**PF3D7_1430100 – Serine/threonine-protein phosphatase 2A activator in Plasmodium falciparum**

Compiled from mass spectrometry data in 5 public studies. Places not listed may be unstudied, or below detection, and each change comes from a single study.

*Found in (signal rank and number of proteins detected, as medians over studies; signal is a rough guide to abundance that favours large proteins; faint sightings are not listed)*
stage V gametocytes  rank 460 of 2300 (1 study)
asexual blood stage (Plasmodium falciparum with Homo sapiens)  rank 1400 of 5900 (1 study)
cultured cells  rank 1300 of 3800 (2 studies, 550 to 2100)
cultured cells (Plasmodium falciparum with Homo sapiens)  rank 1600 of 2600 (1 study)
gametocytes  rank 3100 of 4700 (1 study)